# Szt2 (SZT2 subunit of KICSTOR complex) in Rattus norvegicus [D3ZUQ8]

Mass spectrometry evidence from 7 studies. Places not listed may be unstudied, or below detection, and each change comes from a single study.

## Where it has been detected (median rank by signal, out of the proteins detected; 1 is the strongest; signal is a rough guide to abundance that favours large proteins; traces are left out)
- heart primordium — rank 470 of 7200 (1 study)
- primitive heart tube — rank 590 of 7100 (1 study)
- cultured neuronal cells — rank 1700 of 6300 (1 study)
- PC12 cells — rank 2000 of 3900 (1 study)
- neurointermediate lobe of pituitary — rank 3300 of 7800 (1 study)
- frontal cortex — rank 3300 of 4800 (1 study)
- INS-1E cells — rank 6500 of 10000 (1 study)

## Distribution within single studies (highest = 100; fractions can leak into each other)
- fractions of INS-1E cells: nucleus 100, membranes 34, whole 26, cytoplasm 26

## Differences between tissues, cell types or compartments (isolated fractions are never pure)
- nucleus vs total lysate, in Rattus norvegicus INS-1E cells: 3.5× higher (n=3)

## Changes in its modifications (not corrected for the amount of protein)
- S1640 phosphorylation (D3ZUQ8): aripiprazole vs untreated, in differentiated rat L6 myotubes: 1.6× higher (n=4)